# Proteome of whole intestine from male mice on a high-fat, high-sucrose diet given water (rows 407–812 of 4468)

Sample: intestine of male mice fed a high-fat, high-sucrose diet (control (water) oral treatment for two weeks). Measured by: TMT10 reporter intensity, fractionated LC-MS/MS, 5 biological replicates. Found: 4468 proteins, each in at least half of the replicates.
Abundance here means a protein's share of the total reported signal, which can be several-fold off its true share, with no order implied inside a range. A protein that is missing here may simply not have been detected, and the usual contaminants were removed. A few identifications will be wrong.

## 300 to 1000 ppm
Symbol	Accession	Description
Abcb1a	P21447	ATP-dependent translocase ABCB1
Abce1	P61222	ATP-binding cassette sub-family E member 1
Acad11	A0A0R4J0I6	Acyl-CoA dehydrogenase family member 11
Acin1	Q9JIX8	Apoptotic chromatin condensation inducer in the nucleus
Acsl1	D3Z041	Long-chain-fatty-acid--CoA ligase 1
Actr1a	P61164	Alpha-centractin
Actr2	P61161	Actin-related protein 2
Acy1	A0A0R4J050	N-acyl-L-amino-acid amidohydrolase
Ada	P03958	Adenosine deaminase
Adk	P55264	Adenosine kinase
Adrm1	Q9JKV1	Proteasomal ubiquitin receptor ADRM1
Adss2	P46664	Adenylosuccinate synthetase isozyme 2
Afg3l2	Q8JZQ2	Mitochondrial inner membrane m-AAA protease component AFG3L2
Ahsg	P29699	Alpha-2-HS-glycoprotein
Aifm1	B1AU25	Apoptosis-inducing factor 1, mitochondrial
Ak2	Q9WTP6	Adenylate kinase 2, mitochondrial
Ak3	Q9WTP7	GTP:AMP phosphotransferase AK3, mitochondrial
Akr1b7	P21300	Aldo-keto reductase family 1 member B7
Akr1c14	Q91WT7	3-alpha-hydroxysteroid dehydrogenase type 1
Akr1c19	G3X9Y6	Aldo-keto reductase family 1, member C19
Akr7a2	Q8CG76	Aflatoxin B1 aldehyde reductase member 2
Aldh16a1	A0A1B0GSU0	Aldehyde dehydrogenase family 16 member A1
Aldh3a2	B1AV77	Aldehyde dehydrogenase
Aldh5a1	Q8BWF0	Succinate-semialdehyde dehydrogenase, mitochondrial
Aldh6a1	Q9EQ20	Methylmalonate-semialdehyde/malonate-semialdehyde dehydrogenase [acylating], mitochondrial
Alpi	F8VPQ6	Alkaline phosphatase
Anks4b	Q8K3X6	Ankyrin repeat and SAM domain-containing protein 4B
Anxa11	P97384	Annexin A11
Anxa7	Q07076	Annexin A7
Ap2a2	P17427	AP-2 complex subunit alpha-2
Ap2m1	P84091	AP-2 complex subunit mu
Apeh	A0A0R4J107	Acyl-peptide hydrolase
Aprt	P08030	Adenine phosphoribosyltransferase
Arhgdia	Q99PT1	Rho GDP-dissociation inhibitor 1
Arpc2	Q9CVB6	Actin-related protein 2/3 complex subunit 2
Arpc3	Q9JM76	Actin-related protein 2/3 complex subunit 3
Arpc5	Q9CPW4	Actin-related protein 2/3 complex subunit 5
As3mt	Q91WU5	Arsenite methyltransferase
Atad3a	Q925I1	ATPase family AAA domain-containing protein 3A
Atp2b1	G5E829	Plasma membrane calcium-transporting ATPase 1
Atp5f1d	Q9D3D9	ATP synthase F(1) complex subunit delta, mitochondrial
Atp5f1e	P56382	ATP synthase F(1) complex subunit epsilon, mitochondrial
Atp5me	Q06185	ATP synthase F(0) complex subunit e, mitochondrial
Atp5pf	P97450	ATP synthase peripheral stalk subunit F6, mitochondrial
B4galnt2	Q09199	Beta-1,4 N-acetylgalactosaminyltransferase 2
Bcap31	Q61335	B-cell receptor-associated protein 31
Bdh1	Q80XN0	D-beta-hydroxybutyrate dehydrogenase, mitochondrial
Bpnt1	A0A1B0GRV0	3'(2'),5'-bisphosphate nucleotidase 1
Calm2	P0DP27	Calmodulin-2
Capn1	A0A494BBB0	Calcium-activated neutral proteinase 1
Caprin1	Q60865	Caprin-1
Casp7	P97864	Caspase-7
Casp8	O89110	Caspase-8
Cast	Q8CE80	Calpain inhibitor
Cct5	P80316	T-complex protein 1 subunit epsilon
Cd2ap	Q9JLQ0	CD2-associated protein
Cda	P56389	Cytidine deaminase
Cdhr2	E9Q7P9	Cadherin-related family member 2
Cel	Q64285	Bile salt-activated lipase
Cenpv	Q9CXS4	Centromere protein V
Ces1c	P23953	Carboxylesterase 1C
Ces1f	Q91WU0	Carboxylesterase 1F
Ces2c	Q91WG0	Acylcarnitine hydrolase
Ces2g	E9PV38	Carboxylic ester hydrolase
Chchd3	Q9CRB9	MICOS complex subunit Mic19
Chga	P26339	Chromogranin-A
Chgb	P16014	Secretogranin-1
Chmp4b	Q9D8B3	Charged multivesicular body protein 4b
Ckb	Q04447	Creatine kinase B-type
Clic1	Q9Z1Q5	Chloride intracellular channel protein 1
Clint1	Q5SUH7	Clathrin interactor 1
Clip2	Q9Z0H8	CAP-Gly domain-containing linker protein 2
Cltb	Q6IRU5	Clathrin light chain B
Cluh	A0A0R4J140	Clustered mitochondria protein homolog
Cmpk1	Q9DBP5	UMP-CMP kinase
Col1a1	P11087	Collagen alpha-1(I) chain
Col6a1	Q04857	Collagen alpha-1(VI) chain
Copb1	Q9JIF7	Coatomer subunit beta
Copb2	O55029	Coatomer subunit beta'
Copg1	Q9QZE5	Coatomer subunit gamma-1
Coro1b	Q9WUM3	Coronin-1B
Coro7	Q9D2V7	Coronin-7
Cox4i1	P19783	Cytochrome c oxidase subunit 4 isoform 1, mitochondrial
Cox5a	P12787	Cytochrome c oxidase subunit 5A, mitochondrial
Cox6b1	P56391	Cytochrome c oxidase subunit 6B1
Cox6c	Q9CPQ1	Cytochrome c oxidase subunit 6C
Cpb1	B2RS76	carboxypeptidase B1 (Tissue)
Cpne3	Q8BT60	Copine-3
Cryl1	Q99KP3	Lambda-crystallin homolog
Csde1	Q91W50	Cold shock domain-containing protein E1
Ctbp1	A0A0J9YU62	C-terminal-binding protein 1
Cth	Q8VCN5	Cystathionine gamma-lyase
Ctrb1	Q9CR35	Chymotrypsinogen B
Cwc15	Q9JHS9	Spliceosome-associated protein CWC15 homolog
Cyb5a	P56395	Cytochrome b5
Cyc1	Q9D0M3	Cytochrome c1, heme protein, mitochondrial
Cycs	P62897	Cytochrome c, somatic
Cyp2c65	Q148B1	Cytochrome P450, family 2, subfamily c, polypeptide 65
Cyp3a13	Q64464	Cytochrome P450 3A13
Dbi	P31786	Acyl-CoA-binding protein
Dbnl	Q62418	Drebrin-like protein
Dctn2	Q99KJ8	Dynactin subunit 2
Ddb1	Q3U1J4	DNA damage-binding protein 1
Ddx1	Q91VR5	ATP-dependent RNA helicase DDX1
Ddx21	Q9JIK5	Nucleolar RNA helicase 2
Ddx39a	Q8VDW0	ATP-dependent RNA helicase DDX39A
Ddx46	Q569Z5	Probable ATP-dependent RNA helicase DDX46
Decr1	Q9CQ62	2,4-dienoyl-CoA reductase [(3E)-enoyl-CoA-producing], mitochondrial
Dgat1	Q9Z2A7	Diacylglycerol O-acyltransferase 1
Dhx9	E9QNN1	RNA helicase
Dnaja2	Q9QYJ0	DnaJ homolog subfamily A member 2
Dnajc3	Q91YW3	DnaJ homolog subfamily C member 3
Dnajc7	A0A6I8MX00	DnaJ homolog subfamily C member 7
Dnajc8	Q6NZB0	DnaJ homolog subfamily C member 8
Dnm1l	Q8K1M6	Dynamin-1-like protein
Dpp3	Q99KK7	Dipeptidyl peptidase 3
Dpyd	Q8CHR6	Dihydropyrimidine dehydrogenase [NADP(+)]
Dsg2	O55111	Desmoglein-2
Ech1	O35459	Delta(3,5)-Delta(2,4)-dienoyl-CoA isomerase, mitochondrial
Echs1	Q8BH95	Enoyl-CoA hydratase, mitochondrial
Eci1	P42125	Enoyl-CoA delta isomerase 1, mitochondrial
Eif1a	A0A494BB95	Eukaryotic translation initiation factor 4C
Eif2a	Q8BJW6	Eukaryotic translation initiation factor 2A
Eif2s1	Q6ZWX6	Eukaryotic translation initiation factor 2 subunit 1
Eif3c	Q8R1B4	Eukaryotic translation initiation factor 3 subunit C
Eif4h	Q9WUK2	Eukaryotic translation initiation factor 4H
Eif5	Q8BVV6	Eukaryotic translation initiation factor 5
Eif5a	A0A0A0MQM0	Eukaryotic translation initiation factor 5A
Elob	P62869	Elongin-B
Enpep	P16406	Glutamyl aminopeptidase
Epb41l2	O70318	Band 4.1-like protein 2
Epcam	Q99JW5	Epithelial cell adhesion molecule
Ephx2	P34914	Bifunctional epoxide hydrolase 2
Eps8l2	Q99K30	Epidermal growth factor receptor kinase substrate 8-like protein 2
Erp44	Q9D1Q6	Endoplasmic reticulum resident protein 44
Esd	Q9R0P3	S-formylglutathione hydrolase
Etfa	Q99LC5	Electron transfer flavoprotein subunit alpha, mitochondrial
Farsa	Q8C0C7	Phenylalanine--tRNA ligase alpha subunit
Farsb	Q9WUA2	Phenylalanine--tRNA ligase beta subunit
Fbn1	Q61554	Fibrillin-1
Fbp1	Q9QXD6	Fructose-1,6-bisphosphatase 1
Fga	E9PV24	Fibrinogen alpha chain
Fgb	Q8K0E8	Fibrinogen beta chain
Flnc	Q8VHX6	Filamin-C
Fmo5	P97872	Flavin-containing monooxygenase 5
Fn1	A0A087WS56	Fibronectin
G6pdx	Q00612	Glucose-6-phosphate 1-dehydrogenase X
Gale	Q8R059	UDP-glucose 4-epimerase
Gart	Q64737	Trifunctional purine biosynthetic protein adenosine-3
Gc	P21614	Vitamin D-binding protein
Glg1	F8WHM5	Golgi apparatus protein 1
Gna11	P21278	Guanine nucleotide-binding protein subunit alpha-11
Gphn	A0JNY3	Molybdopterin molybdenumtransferase
Gpt	Q8QZR5	Alanine aminotransferase 1
Grhpr	Q91Z53	Glyoxylate reductase/hydroxypyruvate reductase
Grpel1	Q99LP6	GrpE protein homolog 1, mitochondrial
Gsdmd	Q9D8T2	Gasdermin-D
Gspt1	Q8R050	Eukaryotic peptide chain release factor GTP-binding subunit ERF3A
Gsr	P47791	Glutathione reductase, mitochondrial
Gss	P51855	Glutathione synthetase
Gstt1	Q64471	Glutathione S-transferase theta-1
Gzma	P11032	Granzyme A
H1-2	P15864	Histone H1.2
H2az2	Q3THW5	Histone H2A.V
Hadhb	Q99JY0	Trifunctional enzyme subunit beta, mitochondrial
Hars1	Q61035	Histidine--tRNA ligase, cytoplasmic
Hdgf	P51859	Hepatoma-derived growth factor
Heph	Q9Z0Z4	Hephaestin
Hexb	P20060	Beta-hexosaminidase subunit beta
Hibch	Q8QZS1	3-hydroxyisobutyryl-CoA hydrolase, mitochondrial
Hmga1	P17095	High mobility group protein HMG-I/HMG-Y
Hmgcl	P38060	Hydroxymethylglutaryl-CoA lyase, mitochondrial
Hnrnpa1	P49312	Heterogeneous nuclear ribonucleoprotein A1
Hnrnpa3	Q8BG05	Heterogeneous nuclear ribonucleoprotein A3
Hnrnpab	Q99020	Heterogeneous nuclear ribonucleoprotein A/B
Hnrnpd	Q60668	Heterogeneous nuclear ribonucleoprotein D0
Hnrnpl	G5E924	Heterogeneous nuclear ribonucleoprotein L
Hpx	Q91X72	Hemopexin
Hspa2	P17156	Heat shock-related 70 kDa protein 2
Hspb1	P14602	Heat shock protein beta-1
Hsph1	Q61699	Heat shock protein 105 kDa
Iars1	Q8BU30	Isoleucine--tRNA ligase, cytoplasmic
Ide	F6RPJ9	Insulin-degrading enzyme
Idh2	P54071	Isocitrate dehydrogenase [NADP], mitochondrial
Idh3g	P70404	Isocitrate dehydrogenase [NAD] subunit gamma 1, mitochondrial
Ifit1bl2	Q3U687	Interferon-induced protein with tetratricopeptide repeats 1B-like 2
Igha	A0A0A6YXW6	Immunoglobulin heavy constant alpha
Ighm	P01872	Immunoglobulin heavy constant mu
Itga6	Q61739	Integrin alpha-6
Itgb1	P09055	Integrin beta-1
Itln1	O88310	Intelectin-1a
Itpr3	P70227	Inositol 1,4,5-trisphosphate-gated calcium channel ITPR3
Kars	Q8R2P8	Lysine--tRNA ligase
Khdrbs1	Q60749	KH domain-containing, RNA-binding, signal transduction-associated protein 1
Klc4	Q9DBS5	Kinesin light chain 4
Kng1	O08677	Kininogen-1
Kpnb1	P70168	Importin subunit beta-1
Lama4	P97927	Laminin subunit alpha-4
Lars1	Q8BMJ2	Leucine--tRNA ligase, cytoplasmic
Lbr	Q3U9G9	Delta(14)-sterol reductase LBR
Letm1	Q9Z2I0	Mitochondrial proton/calcium exchanger protein
Lgals1	P16045	Galectin-1
Lonp1	Q8CGK3	Lon protease homolog, mitochondrial
Lpp	Q8BFW7	Lipoma-preferred partner homolog
Lrba	E9Q3Y4	Lipopolysaccharide-responsive and beige-like anchor protein
Lrp1	A0A0R4J0I9	Prolow-density lipoprotein receptor-related protein 1
Lum	P51885	Lumican
Luzp1	Q8R4U7	Leucine zipper protein 1
Lypla1	P97823	Acyl-protein thioesterase 1
Maob	Q8BW75	Amine oxidase [flavin-containing] B
Mapk3	Q63844	Mitogen-activated protein kinase 3
Mapre1	Q61166	Microtubule-associated protein RP/EB family member 1
Matr3	Q8K310	Matrin-3
Mcm3	P25206	DNA replication licensing factor MCM3
Me1	P06801	NADP-dependent malic enzyme
Me2	Q99KE1	NAD-dependent malic enzyme, mitochondrial
Mical1	Q8VDP3	[F-actin]-monooxygenase MICAL1
Mlec	Q6ZQI3	Malectin
Mov10	P23249	Putative helicase MOV-10
Mtch2	Q791V5	Mitochondrial carrier homolog 2
Mtco2	P00405	Cytochrome c oxidase subunit 2
Mug1	P28665	Murinoglobulin-1
Myh2	G3UW82	Myosin-2
Myl1	P05977	Myosin light chain 1/3, skeletal muscle isoform
Myo15b	I7HPW8	Myosin XVB
Myo18a	E9QAX2	Unconventional myosin-XVIIIa
Myo1d	Q5SYD0	Unconventional myosin-Id
Naprt	Q8CC86	Nicotinate phosphoribosyltransferase
Nars	A0A498WGK2	Asparagine--tRNA ligase
Ndufa9	A0A0R3P9C8	NADH dehydrogenase [ubiquinone] 1 alpha subcomplex subunit 9, mitochondrial
Ndufv1	D3YUM1	NADH dehydrogenase [ubiquinone] flavoprotein 1, mitochondrial
Nid1	P10493	Nidogen-1
Nid2	O88322	Nidogen-2
Nolc1	A0A286YDA2	Nucleolar and coiled-body phosphoprotein 1
Nomo1	Q6GQT9	BOS complex subunit NOMO1
Npepps	Q11011	Puromycin-sensitive aminopeptidase
Nqo1	Q64669	NAD(P)H dehydrogenase [quinone] 1
Nsf	P46460	Vesicle-fusing ATPase
Nsfl1c	Q9CZ44	NSFL1 cofactor p47
Nucb1	Q02819	Nucleobindin-1
Nup93	Q8BJ71	Nuclear pore complex protein Nup93
Opa1	P58281	Dynamin-like GTPase OPA1, mitochondrial
Palld	Q9ET54	Palladin
Park7	Q99LX0	Parkinson disease protein 7 homolog
Parp1	Q921K2	Poly [ADP-ribose] polymerase
Pbld2	Q9CXN7	Phenazine biosynthesis-like domain-containing protein 2
Pcbp1	P60335	Poly(rC)-binding protein 1
Pcnp	Q6P8I4	PEST proteolytic signal-containing nuclear protein
Pcyt1a	P49586	Choline-phosphate cytidylyltransferase A
Pdlim5	Q8CI51	PDZ and LIM domain protein 5
Pdlim7	Q3TJD7	PDZ and LIM domain protein 7
Pepd	Q11136	Xaa-Pro dipeptidase
Pgls	Q9CQ60	6-phosphogluconolactonase
Pgm1	Q9D0F9	Phosphoglucomutase-1
Pgrmc1	O55022	Membrane-associated progesterone receptor component 1
Pigr	O70570	Polymeric immunoglobulin receptor
Plg	P20918	Plasminogen
Plin3	Q9DBG5	Perilipin-3
Plpbp	Q9Z2Y8	Pyridoxal phosphate homeostasis protein
Ppib	P24369	Peptidyl-prolyl cis-trans isomerase B
Ppid	Q9CR16	Peptidyl-prolyl cis-trans isomerase D
Ppp1r12a	Q9DBR7	Protein phosphatase 1 regulatory subunit 12A
Ppp2r1a	Q76MZ3	Serine/threonine-protein phosphatase 2A 65 kDa regulatory subunit A alpha isoform
Ppp5c	F7BX26	Serine/threonine-protein phosphatase
Prdx2	Q61171	Peroxiredoxin-2
Prdx3	P20108	Thioredoxin-dependent peroxide reductase, mitochondrial
Prep	Q9QUR6	Prolyl endopeptidase
Prg2	Q61878	Bone marrow proteoglycan
Prkaca	P05132	cAMP-dependent protein kinase catalytic subunit alpha
Prpf8	Q99PV0	Pre-mRNA-processing-splicing factor 8
Prph	P15331	Peripherin
Prrc2c	A0A0A0MQ79	Protein PRRC2C
Psap	K3W4L3	Prosaposin
Psma1	Q9R1P4	Proteasome subunit alpha type-1
Psma2	P49722	Proteasome subunit alpha type-2
Psma5	Q9Z2U1	Proteasome subunit alpha type-5
Psma6	Q9QUM9	Proteasome subunit alpha type-6
Psma7	Q9Z2U0	Proteasome subunit alpha type-7
Psmb1	O09061	Proteasome subunit beta type-1
Psmb5	O55234	Proteasome subunit beta type-5
Psmc2	Q8BVQ9	26S proteasome AAA-ATPase subunit RPT1
Psmc4	P54775	26S proteasome regulatory subunit 6B
Psmc6	P62334	26S proteasome regulatory subunit 10B
Psmd11	Q8BG32	26S proteasome non-ATPase regulatory subunit 11
Psmd13	Q9WVJ2	26S proteasome non-ATPase regulatory subunit 13
Psmd2	Q8VDM4	26S proteasome non-ATPase regulatory subunit 2
Psmd3	P14685	26S proteasome non-ATPase regulatory subunit 3
Psmd6	Q99JI4	26S proteasome non-ATPase regulatory subunit 6
Ptbp1	P17225	Polypyrimidine tract-binding protein 1
Ptms	Q9D0J8	Parathymosin
Ptpn6	P29351	Tyrosine-protein phosphatase non-receptor type 6
Purb	O35295	Transcriptional regulator protein Pur-beta
Pxn	F8VQ28	Paxillin
Pygb	Q8CI94	Glycogen phosphorylase, brain form
Q91V76	Q91V76	Ester hydrolase C11orf54 homolog
Rab11b	P46638	Ras-related protein Rab-11B
Rab14	Q91V41	Ras-related protein Rab-14
Rac1	Q3TLP8	Ras-related C3 botulinum toxin substrate 1
Rack1	P68040	Small ribosomal subunit protein RACK1
Rad23b	P54728	UV excision repair protein RAD23 homolog B
Raly	Q64012	RNA-binding protein Raly
Ran	P62827	GTP-binding nuclear protein Ran
Ranbp1	P34022	Ran-specific GTPase-activating protein
Rap1b	Q99JI6	Ras-related protein Rap-1b
Rbm14	Q8C2Q3	RNA-binding protein 14
Rcc2	Q8BK67	Protein RCC2
Rdx	P26043	Radixin
Rer1	Q9CQU3	Protein RER1
Retsat	Q64FW2	All-trans-retinol 13,14-reductase
Rnpep	E9PYF1	Aminopeptidase B
Rock2	P70336	Rho-associated protein kinase 2
Rpl10	Q6ZWV3	Large ribosomal subunit protein uL16
Rpl10a	A0A3B2WDD2	Ribosomal protein
Rpl11	Q9CXW4	Large ribosomal subunit protein uL5
Rpl13a	P19253	Large ribosomal subunit protein uL13
Rpl21	O09167	Large ribosomal subunit protein eL21
Rpl23	P62830	Large ribosomal subunit protein uL14
Rpl28	P41105	Large ribosomal subunit protein eL28
Rpl29	P47915	Large ribosomal subunit protein eL29
Rpl30	P62889	Large ribosomal subunit protein eL30
Rpl31	P62900	Large ribosomal subunit protein eL31
Rpl37	Q9D823	Large ribosomal subunit protein eL37
Rpl4	Q9D8E6	Large ribosomal subunit protein uL4
Rpl6	P47911	Large ribosomal subunit protein eL6
Rpl7a	P12970	Large ribosomal subunit protein eL8
Rplp2	P99027	Large ribosomal subunit protein P2
Rps12	P63323	Small ribosomal subunit protein eS12
Rps13	P62301	Small ribosomal subunit protein uS15
Rps15a	F8WJ41	40S ribosomal protein S15a
Rps19	Q9CZX8	Small ribosomal subunit protein eS19
Rps20	P60867	Small ribosomal subunit protein uS10
Rps21	Q9CQR2	Small ribosomal subunit protein eS21
Rps23	P62267	Small ribosomal subunit protein uS12
Rps25	P62852	Small ribosomal subunit protein eS25
Rps6	P62754	Small ribosomal subunit protein eS6
Rps8	P62242	Small ribosomal subunit protein eS8
Sacm1l	Q9EP69	Phosphatidylinositol-3-phosphatase SAC1
Sec22b	O08547	Vesicle-trafficking protein SEC22b
Sec23a	E9Q1S3	Protein transport protein SEC23
Sec24c	G3X972	Sec24-related gene family, member C (S. cerevisiae)
Septin7	E9Q1G8	Septin-7
Septin9	Q80UG5	Septin-9
Serbp1	Q9CY58	SERPINE1 mRNA-binding protein 1
Serpinc1	P32261	Antithrombin-III
Serpinh1	P19324	Serpin H1
Set	A2BE93	Protein SET
Sf3b1	G5E866	Splicing factor 3B subunit 1
Sf3b3	Q921M3	Splicing factor 3B subunit 3
Sfxn1	Q99JR1	Sideroflexin-1
Sgpl1	Q8R0X7	Sphingosine-1-phosphate lyase 1
Sh3bgrl	Q9JJU8	Adapter Sh3bgrl
Shmt2	Q9CZN7	Serine hydroxymethyltransferase, mitochondrial
Shtn1	Q8K2Q9	Shootin-1
Slc25a3	G5E902	Phosphate carrier protein, mitochondrial
Slc27a4	Q91VE0	Long-chain fatty acid transport protein 4
Slc2a2	P14246	Solute carrier family 2, facilitated glucose transporter member 2
Slmap	H7BX64	Sarcolemmal membrane-associated protein
Smc1a	Q9CU62	Structural maintenance of chromosomes protein 1A
Snrnp200	Q6P4T2	U5 small nuclear ribonucleoprotein 200 kDa helicase
Snrnp70	Q62376	U1 small nuclear ribonucleoprotein 70 kDa
Sod2	P09671	Superoxide dismutase [Mn], mitochondrial
Spr	G3UXX3	Sepiapterin reductase
Sqor	Q9R112	Sulfide:quinone oxidoreductase, mitochondrial
Sri	Q6P069	Sorcin
Srp68	Q8BMA6	Signal recognition particle subunit SRP68
Srrt	Q99MR6	Serrate RNA effector molecule homolog
Srsf3	P84104	Serine/arginine-rich splicing factor 3
Srsf6	Q3TWW8	Serine/arginine-rich splicing factor 6
St13	Q99L47	Hsc70-interacting protein
Stmn1	P54227	Stathmin
Strap	Q9Z1Z2	Serine-threonine kinase receptor-associated protein
Sult1b1	Q9QWG7	Sulfotransferase 1B1
Sult1d1	Q3UZZ6	Sulfotransferase 1 family member D1
Syncrip	G3UZI2	Heterogeneous nuclear ribonucleoprotein Q
Synpo2	E9Q1U2	Synaptopodin-2
Tars1	Q9D0R2	Threonine--tRNA ligase 1, cytoplasmic
Tcof1	O08784	Treacle protein
Tfg	Q9Z1A1	TFG protein
Tjp1	P39447	Tight junction protein 1
Tns1	E9Q0S6	Tensin-1
Top1	Q04750	DNA topoisomerase 1
Top2b	Q64511	DNA topoisomerase 2-beta
Tor1aip2	Q8BYU6	Torsin-1A-interacting protein 2
Tpd52	Q62393	Tumor protein D52
Tpm1	E9Q448	Tropomyosin alpha-1 chain
Tpp2	Q64514	Tripeptidyl-peptidase 2
Trim28	Q62318	Transcription intermediary factor 1-beta
Try5	Q9QUK9	Trypsin-5
Ttr	P07309	Transthyretin
Uggt1	Q6P5E4	UDP-glucose:glycoprotein glucosyltransferase 1
Ugp2	Q91ZJ5	UTP--glucose-1-phosphate uridylyltransferase
Ugt1a7	Q6ZQM8	UDP-glucuronosyltransferase 1A7
Ugt2b34	Q8K154	UDP-glucuronosyltransferase
Upf1	Q9EPU0	Regulator of nonsense transcripts 1
Uqcrh	P99028	Cytochrome b-c1 complex subunit 6, mitochondrial
Uqcrq	Q9CQ69	Cytochrome b-c1 complex subunit 8
Ush1c	H3BLC4	Harmonin
Uso1	Q9Z1Z0	General vesicular transport factor p115
Usp5	P56399	Ubiquitin carboxyl-terminal hydrolase 5
Usp9x	Q4FE56	Ubiquitinyl hydrolase 1
Vapa	Q9WV55	Vesicle-associated membrane protein-associated protein A
Vwa8	Q8CC88	von Willebrand factor A domain-containing protein 8
Ybx1	P62960	Y-box-binding protein 1
Ywhab	Q9CQV8	14-3-3 protein beta/alpha
Ywhaq	P68254	14-3-3 protein theta
Zzef1	E9Q5W5	Zinc finger ZZ-type and EF-hand domain-containing protein 1